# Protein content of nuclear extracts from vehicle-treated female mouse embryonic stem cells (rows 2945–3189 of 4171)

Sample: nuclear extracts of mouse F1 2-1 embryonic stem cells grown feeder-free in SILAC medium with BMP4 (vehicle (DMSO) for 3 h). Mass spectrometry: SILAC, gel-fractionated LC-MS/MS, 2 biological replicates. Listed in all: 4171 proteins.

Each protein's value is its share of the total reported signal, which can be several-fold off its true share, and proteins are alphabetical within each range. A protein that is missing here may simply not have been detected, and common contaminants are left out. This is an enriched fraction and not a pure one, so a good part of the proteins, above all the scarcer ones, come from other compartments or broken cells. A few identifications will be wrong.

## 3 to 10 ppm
- Aars2 Alanine--tRNA ligase, mitochondrial — usual location: mitochondrion
- Abcc4 ATP-binding cassette sub-family C member 4 — usual location: basolateral cell membrane and apical cell membrane
- Abcf3 ATP-binding cassette sub-family F member 3
- Aifm1 Apoptosis-inducing factor 1, mitochondrial — usual location: mitochondrion and cytoplasm
- Aldoc Fructose-bisphosphate aldolase C
- Alkbh2 DNA oxidative demethylase ALKBH2 — usual location: nucleus and nucleolus
- Ank3 Ankyrin-3 — usual location: cytoplasm and cytoskeleton
- Ankrd11 Ankyrin repeat domain-containing protein 11 — usual location: nucleus
- Ankrd27 Ankyrin repeat domain-containing protein 27 — usual location: early endosome and late endosome
- Anxa8 Annexin A8
- Apaf1 Apoptotic protease-activating factor 1 — usual location: cytoplasm
- Araf Serine/threonine-protein kinase A-Raf
- Arap1 Arf-GAP with Rho-GAP domain, ANK repeat and PH domain-containing protein 1 — usual location: cytoplasm and Golgi
- Arhgap5 Rho GTPase-activating protein 5 — usual location: cytoplasm and cell membrane
- Arhgef7 Rho guanine nucleotide exchange factor 7 — usual location: cell junction and focal adhesion
- Atad2 ATPase family AAA domain-containing protein 2 — usual location: nucleus
- Atg3 Ubiquitin-like-conjugating enzyme ATG3 — usual location: cytoplasm
- Atp5me ATP synthase F(0) complex subunit e, mitochondrial — usual location: mitochondrion
- Atp5mg ATP synthase F(0) complex subunit g, mitochondrial — usual location: mitochondrion
- Auh Methylglutaconyl-CoA hydratase, mitochondrial — usual location: mitochondrion
- Bcor BCL-6 corepressor — usual location: nucleus
- Bloc1s2 Biogenesis of lysosome-related organelles complex 1 subunit 2 — usual location: cytoplasm and cytoskeleton
- Brcc3 Lys-63-specific deubiquitinase BRCC36 — usual location: nucleus and cytoplasm
- Brk1 Protein BRICK1 — usual location: cytoplasm and cytoskeleton
- Btrc F-box/WD repeat-containing protein 1A — usual location: cytoplasm and nucleus
- C130073F10Rik RIKEN cDNA C130073F10 gene
- Cald1 Caldesmon 1
- Camk2b Calcium/calmodulin-dependent protein kinase type II subunit beta — usual location: cytoplasm and cytoskeleton
- Casp8ap2 CASP8-associated protein 2 — usual location: cytoplasm and nucleus
- Cast Calpastatin
- Cbfb Core-binding factor subunit beta — usual location: nucleus
- Ccdc22 Coiled-coil domain-containing protein 22 — usual location: endosome and cytoplasm
- Ccdc47 PAT complex subunit CCDC47 — usual location: endoplasmic reticulum and rough endoplasmic reticulum membrane
- Cdc16 Cell division cycle protein 16 homolog
- Cdc6 Cell division control protein 6 homolog — usual location: nucleus and cytoplasm
- Cdca7l Cell division cycle-associated 7-like protein — usual location: cytoplasm and nucleus
- Cds2 Phosphatidate cytidylyltransferase 2 — usual location: endoplasmic reticulum
- Cep43/Tagap1 Centrosomal protein 43 — usual location: cytoplasm and cytoskeleton
- Chd1l Chromodomain-helicase-DNA-binding protein 1-like — usual location: nucleus and chromosome
- Chek2 Serine/threonine-protein kinase Chk2 — usual location: nucleus and pml body
- Ciao1 Probable cytosolic iron-sulfur protein assembly protein CIAO1 — usual location: cytoplasm
- Cnot3 CCR4-NOT transcription complex subunit 3 — usual location: nucleus and cytoplasm
- Cog5 Conserved oligomeric Golgi complex subunit 5 — usual location: cytoplasm and cytosol
- Cog8 Conserved oligomeric Golgi complex subunit 8 — usual location: Golgi
- Commd4 COMM domain-containing protein 4 — usual location: cytoplasm and nucleus
- Comtd1 Catechol O-methyltransferase domain-containing protein 1 — usual location: membrane
- Coro2b Coronin-2B — usual location: cytoplasm and cytoskeleton
- Crnkl1 Crooked neck-like protein 1 — usual location: nucleus
- Cryz Quinone oxidoreductase — usual location: cytoplasm
- Dctn3 Dynactin subunit 3 — usual location: cytoplasm and cytoskeleton
- Dctn4 Dynactin subunit 4 — usual location: cytoplasm and cytoskeleton
- Dda1 DET1- and DDB1-associated protein 1
- Ddx31 ATP-dependent DNA helicase DDX31 — usual location: nucleus and nucleolus
- Decr1 2,4-dienoyl-CoA reductase [(3E)-enoyl-CoA-producing], mitochondrial — usual location: mitochondrion
- Dhx40 Probable ATP-dependent RNA helicase DHX40
- Dnajc19 Mitochondrial import inner membrane translocase subunit TIM14 — usual location: mitochondrion
- Dohh Deoxyhypusine hydroxylase
- Dusp12 Dual specificity protein phosphatase 12 — usual location: nucleus and cytoplasm
- Dusp3 Dual specificity protein phosphatase 3 — usual location: nucleus and cytoplasm
- E2f6 Transcription factor E2F6 — usual location: nucleus
- Edrf1 Erythroid differentiation-related factor 1 — usual location: nucleus
- Efr3a Protein EFR3 homolog A — usual location: cell membrane and cytoplasm
- Emc2 ER membrane protein complex subunit 2 — usual location: endoplasmic reticulum
- Epcam Epithelial cell adhesion molecule — usual location: lateral cell membrane and cell junction
- Epha2 Ephrin type-A receptor 2 — usual location: cell membrane and cell projection
- Epha4 Ephrin type-A receptor 4 — usual location: cell membrane and cell projection
- Eral1 GTPase Era, mitochondrial — usual location: mitochondrion
- Ercc2 General transcription and DNA repair factor IIH helicase subunit XPD — usual location: nucleus and cytoplasm
- Exoc2 Exocyst complex component 2 — usual location: midbody and midbody ring
- Exoc4 Exocyst complex component 4 — usual location: midbody and midbody ring
- Exoc5 Exocyst complex component 5 — usual location: cytoplasm and midbody
- Exoc7 Exocyst complex component 7 — usual location: cytoplasm and cytosol
- Fah Fumarylacetoacetase
- Fam114a2 Protein FAM114A2
- Fam83d Protein FAM83D — usual location: cytoplasm and cytoskeleton
- Fhl1 Four and a half LIM domains protein 1 — usual location: cytoplasm and nucleus
- Fnbp1 Formin-binding protein 1 — usual location: cytoplasm and cytoskeleton
- Focad Focadhesin — usual location: cell junction and focal adhesion
- Galk2 N-acetylgalactosamine kinase
- Gga1 ADP-ribosylation factor-binding protein GGA1 — usual location: Golgi and endosome membrane
- Gins1 DNA replication complex GINS protein PSF1 — usual location: nucleus and chromosome
- Gna13 Guanine nucleotide-binding protein subunit alpha-13 — usual location: membrane and melanosome
- Gnai3 Guanine nucleotide-binding protein G(i) subunit alpha-3 — usual location: cytoplasm and cell membrane
- Gnas Guanine nucleotide-binding protein G(s) subunit alpha isoforms short — usual location: cell membrane
- Gnb2 Guanine nucleotide-binding protein G(I)/G(S)/G(T) subunit beta-2 — usual location: cytoplasm and perinuclear region
- Golgb1 Golgin B1
- Gpc4 Glypican-4 — usual location: cell membrane and secreted
- Grcc10 Protein C10 — usual location: cytoplasm
- Gtf2a2 Transcription initiation factor IIA subunit 2 — usual location: nucleus
- H2bc1 Histone H2B type 1-A — usual location: nucleus and chromosome
- H6pd GDH/6PGL endoplasmic bifunctional protein — usual location: endoplasmic reticulum
- Heatr5a HEAT repeat-containing protein 5A
- Hmgn1 Non-histone chromosomal protein HMG-14 — usual location: nucleus and cytoplasm
- Icam1 Intercellular adhesion molecule 1 — usual location: membrane
- Ice2 Little elongation complex subunit 2 — usual location: nucleus
- Ift20 Intraflagellar transport protein 20 homolog — usual location: Golgi and cytoplasm
- Ilk Scaffold protein ILK — usual location: cell junction and focal adhesion
- Inpp5d Phosphatidylinositol 3,4,5-trisphosphate 5-phosphatase 1 — usual location: cytoplasm and cell membrane
- Ints11 Integrator complex subunit 11 — usual location: nucleus and cytoplasm
- Ints15 Integrator complex subunit 15 — usual location: nucleus and chromosome
- Isg20l2 Interferon-stimulated 20 kDa exonuclease-like 2 — usual location: nucleus and nucleolus
- Jmjd1c Probable JmjC domain-containing histone demethylation protein 2C — usual location: nucleus
- Jmjd6 Bifunctional arginine demethylase and lysyl-hydroxylase JMJD6 — usual location: nucleus and nucleoplasm
- Kansl3 KAT8 regulatory NSL complex subunit 3 — usual location: nucleus and mitochondrion
- Kit Mast/stem cell growth factor receptor Kit — usual location: cell membrane and cytoplasm
- Klhl13/Klhl9 Kelch-like protein 13
- Kmt2a Histone-lysine N-methyltransferase 2A — usual location: nucleus
- Lipt2 Octanoyl-[acyl-carrier-protein]:protein N-octanoyltransferase LIPT2, mitochondrial — usual location: mitochondrion
- Llgl1 Lethal(2) giant larvae protein homolog 1 — usual location: early endosome membrane and Golgi
- Lrba Lipopolysaccharide-responsive and beige-like anchor protein — usual location: cell membrane and endoplasmic reticulum
- Lsm14b Protein LSM14 homolog B — usual location: cytoplasm and cytoplasmic ribonucleoprotein granule
- Map2k2 Dual specificity mitogen-activated protein kinase kinase 2 — usual location: cytoplasm and membrane
- Mcrs1 Microspherule protein 1 — usual location: nucleus and nucleolus
- Med20 Mediator of RNA polymerase II transcription subunit 20 — usual location: nucleus
- Med22 Mediator of RNA polymerase II transcription subunit 22 — usual location: nucleus
- Med24 Mediator of RNA polymerase II transcription subunit 24 — usual location: nucleus
- Med27 Mediator of RNA polymerase II transcription subunit 27 — usual location: nucleus
- Med30 Mediator of RNA polymerase II transcription subunit 30 — usual location: nucleus
- Mettl3 N(6)-adenosine-methyltransferase catalytic subunit METTL3 — usual location: nucleus and cytoplasm
- Mfap1 Microfibrillar-associated protein 1
- Mical1 [F-actin]-monooxygenase MICAL1 — usual location: cytoplasm and cytoskeleton
- Mpp1 55 kDa erythrocyte membrane protein — usual location: cell membrane and cell projection
- Mreg Melanoregulin — usual location: apical cell membrane and melanosome membrane
- Mrpl23 Large ribosomal subunit protein uL23m — usual location: mitochondrion
- Mrpl41 Large ribosomal subunit protein mL41 — usual location: mitochondrion
- Mrps18b Small ribosomal subunit protein mS40 — usual location: mitochondrion
- Mtg1 Mitochondrial ribosome-associated GTPase 1 — usual location: mitochondrion
- Mvb12a Multivesicular body subunit 12A — usual location: cytoplasm and cytoskeleton
- Myadm Myeloid-associated differentiation marker — usual location: membrane
- Mybl2 Myb-related protein B — usual location: nucleus
- Myl1/Myl3 Myosin light chain 1/3, skeletal muscle isoform
- Naa35 N-alpha-acetyltransferase 35, NatC auxiliary subunit — usual location: cytoplasm
- Naf1 H/ACA ribonucleoprotein complex non-core subunit NAF1 — usual location: cytoplasm and nucleus
- Ndufb10 NADH dehydrogenase [ubiquinone] 1 beta subcomplex subunit 10 — usual location: mitochondrion
- Nme4 Nucleoside diphosphate kinase, mitochondrial — usual location: mitochondrion
- Nop53 Ribosome biogenesis protein NOP53 — usual location: nucleus and nucleolus
- Nrde2 Nuclear exosome regulator NRDE2 — usual location: nucleus and nucleolus
- Nrf1 Nuclear respiratory factor 1 — usual location: nucleus
- Nsmce2 E3 SUMO-protein ligase NSE2 — usual location: nucleus and chromosome
- Nt5dc1 5'-nucleotidase domain-containing protein 1
- Nudt3 Diphosphoinositol polyphosphate phosphohydrolase 1 — usual location: cytoplasm and nucleus
- Ofd1 Centriole and centriolar satellite protein OFD1 — usual location: cytoplasm and cytoskeleton
- Ooep Oocyte-expressed protein homolog — usual location: cytoplasm and nucleus
- Orc6 Origin recognition complex subunit 6 — usual location: nucleus
- Osbpl11 Oxysterol-binding protein-related protein 11 — usual location: late endosome membrane and Golgi
- Otud6a OTU domain-containing protein 6A
- Ovca2 Esterase OVCA2
- Oxnad1 Oxidoreductase NAD-binding domain-containing protein 1
- Padi4/Padi3 Protein-arginine deiminase type-4 — usual location: cytoplasm and nucleus
- Paox Peroxisomal N(1)-acetyl-spermine/spermidine oxidase — usual location: peroxisome and cytoplasm
- Pcf11 Pre-mRNA cleavage complex 2 protein Pcf11 — usual location: nucleus
- Pcgf1 Polycomb group RING finger protein 1 — usual location: nucleus
- Pdrg1 p53 and DNA damage-regulated protein 1 — usual location: cytoplasm
- Pelo Protein pelota homolog — usual location: cytoplasm
- Phaf1 Phagosome assembly factor 1 — usual location: cytoplasm and preautophagosomal structure
- Pias4 E3 SUMO-protein ligase PIAS4 — usual location: nucleus and pml body
- Pikfyve 1-phosphatidylinositol 3-phosphate 5-kinase — usual location: endosome membrane and early endosome membrane
- Pim1 Serine/threonine-protein kinase pim-1 — usual location: cytoplasm and nucleus
- Plcb4 Phosphoinositide phospholipase C
- Plekhf1 Pleckstrin homology domain-containing family F member 1 — usual location: nucleus and cytoplasm
- Pmf1 Polyamine-modulated factor 1 — usual location: nucleus and chromosome
- Polb DNA polymerase beta — usual location: nucleus and cytoplasm
- Pole4 DNA polymerase epsilon subunit 4 — usual location: nucleus
- Polr3c DNA-directed RNA polymerase III subunit RPC3 — usual location: nucleus
- Ppm1a Protein phosphatase 1A — usual location: nucleus and cytoplasm
- Ppp2r5a Serine/threonine-protein phosphatase 2A 56 kDa regulatory subunit alpha isoform — usual location: cytoplasm and nucleus
- Prkar1a cAMP-dependent protein kinase type I-alpha regulatory subunit — usual location: cell membrane
- Prorp Mitochondrial ribonuclease P catalytic subunit — usual location: mitochondrion
- Prorsd1 Prolyl-tRNA synthetase associated domain-containing protein 1
- Prrc1 Protein PRRC1 — usual location: Golgi and cytoplasm
- Prrc2a Protein PRRC2A — usual location: cytoplasm and nucleus
- Ptp4a2 Protein tyrosine phosphatase type IVA 2 — usual location: cell membrane and early endosome
- Pttg1 Securin — usual location: cytoplasm and nucleus
- Purb Transcriptional regulator protein Pur-beta — usual location: nucleus
- Pus1 Pseudouridylate synthase 1 homolog — usual location: nucleus and cytoplasm
- Pwwp3a PWWP domain-containing DNA repair factor 3A — usual location: nucleus
- Q91V76 Ester hydrolase C11orf54 homolog — usual location: nucleus and cytoplasm
- Qprt Nicotinate-nucleotide pyrophosphorylase [carboxylating]
- Rai14 Ankycorbin — usual location: cytoplasm and cytoskeleton
- Ramac RNA guanine-N7 methyltransferase activating subunit — usual location: nucleus
- Rars2 Probable arginine--tRNA ligase, mitochondrial — usual location: mitochondrion
- Rasa1 Ras GTPase-activating protein 1
- Rbm12b2/Rbm12b1 RNA-binding protein 12B-B
- Rbm33 RNA-binding protein 33 — usual location: nucleus and cytoplasm
- Rbm47 RNA-binding protein 47 — usual location: nucleus and cytoplasm
- Reep6 Receptor expression-enhancing protein 6 — usual location: endoplasmic reticulum and cytoplasmic vesicle
- Rpusd2 Pseudouridylate synthase RPUSD2
- Rtn3 Reticulon-3 — usual location: endoplasmic reticulum and Golgi
- Sap30l Histone deacetylase complex subunit SAP30L — usual location: nucleus and nucleolus
- Septin6 Septin-6 — usual location: cytoplasm and cytoskeleton
- Serpinb9b R86
- Sfr1 Swi5-dependent recombination DNA repair protein 1 homolog — usual location: nucleus
- Sgo2a Shugoshin 2A — usual location: nucleus and chromosome
- Sh3bgrl Adapter Sh3bgrl — usual location: cytoplasm and cytosol
- Sirt6 NAD-dependent protein deacylase sirtuin-6 — usual location: nucleus and chromosome
- Ska1 SKA complex subunit 1 — usual location: cytoplasm and cytoskeleton
- Smap Small acidic protein
- Smtnl2 Smoothelin-like protein 2
- Snf8 Vacuolar-sorting protein SNF8 — usual location: cytoplasm and endosome membrane
- Snip1 Smad nuclear-interacting protein 1 — usual location: nucleus
- Spata1 Spermatogenesis-associated protein 1 — usual location: cytoplasmic vesicle and secretory vesicle
- Sqstm1 Sequestosome-1 — usual location: cytoplasmic vesicle and autophagosome
- Srxn1 Sulfiredoxin-1 — usual location: cytoplasm
- Stam Signal transducing adapter molecule 1 — usual location: cytoplasm and early endosome membrane
- Steep1 STING ER exit protein — usual location: cytoplasm and endoplasmic reticulum
- Stoml2 Stomatin-like protein 2, mitochondrial — usual location: cell membrane and mitochondrion
- Taco1 Translational activator of cytochrome c oxidase 1 — usual location: mitochondrion
- Taf13 Transcription initiation factor TFIID subunit 13 — usual location: nucleus
- Tbce Tubulin-specific chaperone E — usual location: cytoplasm and cytoskeleton
- Tcf20 Transcription factor 20 — usual location: nucleus
- Tdrp Testis development-related protein — usual location: nucleus and cytoplasm
- Terf2ip Telomeric repeat-binding factor 2-interacting protein 1 — usual location: nucleus and cytoplasm
- Tfb1m Dimethyladenosine transferase 1, mitochondrial — usual location: mitochondrion
- Thy1 Thy-1 membrane glycoprotein — usual location: cell membrane
- Timm8b Mitochondrial import inner membrane translocase subunit Tim8 B — usual location: mitochondrion
- Tinf2 TERF1-interacting nuclear factor 2 — usual location: nucleus and chromosome
- Tmem33 Transmembrane protein 33 — usual location: endoplasmic reticulum and melanosome
- Tmx2 Thioredoxin-related transmembrane protein 2 — usual location: endoplasmic reticulum and mitochondrion
- Tnxb Tenascin XB
- Tollip Toll-interacting protein — usual location: cytoplasm and endosome
- Tom1 Target of Myb1 membrane trafficking protein — usual location: cytoplasm and endosome membrane
- Tomm70 Mitochondrial import receptor subunit TOM70 — usual location: mitochondrion
- Topors E3 ubiquitin-protein ligase Topors — usual location: nucleus and pml body
- Traf4 TNF receptor-associated factor 4 — usual location: cytoplasm and nucleus
- Trappc1 Trafficking protein particle complex subunit 1 — usual location: Golgi and endoplasmic reticulum
- Trappc4 Trafficking protein particle complex subunit 4 — usual location: postsynaptic cell membrane and Golgi
- Trappc5 Trafficking protein particle complex subunit 5 — usual location: Golgi and endoplasmic reticulum
- Trmt10c tRNA methyltransferase 10 homolog C — usual location: mitochondrion
- Tsc1 Hamartin — usual location: lysosome and cytoplasm
- Tsc22d1 TSC22 domain family protein 1 — usual location: cytoplasm and nucleus
- Tsen34 tRNA-splicing endonuclease subunit Sen34 — usual location: nucleus and nucleolus
- Ube2v1 Ubiquitin-conjugating enzyme E2 variant 1 — usual location: nucleus
- Ubr1 E3 ubiquitin-protein ligase UBR1 — usual location: cytoplasm and cytosol
- Upf3b UPF3 regulator of nonsense transcripts homolog B (yeast)
- Usp36 Ubiquitin carboxyl-terminal hydrolase 36 — usual location: nucleus and nucleolus
- Utp15 U3 small nucleolar RNA-associated protein 15 homolog — usual location: nucleus and nucleolus
- Vamp3/Vamp2 Vesicle-associated membrane protein 3 — usual location: early endosome membrane and recycling endosome membrane
- Vasp Vasodilator-stimulated phosphoprotein — usual location: cytoplasm and cytoskeleton
- Vps13a Intermembrane lipid transfer protein VPS13A — usual location: mitochondrion and endoplasmic reticulum
- Wasf2 Actin-binding protein WASF2 — usual location: cytoplasm and cytoskeleton
- Wdr74 WD repeat-containing protein 74 — usual location: nucleus and nucleolus
- Ythdf2 YTH domain-containing family protein 2 — usual location: cytoplasm and cytosol
- Zfand1 AN1-type zinc finger protein 1 — usual location: cytoplasm and stress granule
- Zfc3h1 Zinc finger, C3H1-type containing
- Znf654 Zinc finger protein 654 — usual location: nucleus